## Methanococcus maripaludis MMP1424 (Oligosaccharyl transferase) [Q6LXC8]

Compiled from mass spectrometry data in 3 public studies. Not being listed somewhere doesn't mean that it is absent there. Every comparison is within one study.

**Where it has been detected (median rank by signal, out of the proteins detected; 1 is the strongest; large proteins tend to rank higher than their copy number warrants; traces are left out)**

  cultured cells | rank 210 of 730 (3 studies, 200 to 630)
  cultured cells (Methanococcus maripaludis with Desulfovibrio vulgaris) | rank 1700 of 3000 (1 study)

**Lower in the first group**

  syntrophic coculture of Methanococcus maripaludis and Desulfovibrio vulgaris | HR2 coculture sample 1000 vs ancestral coculture | 2-fold (n=5)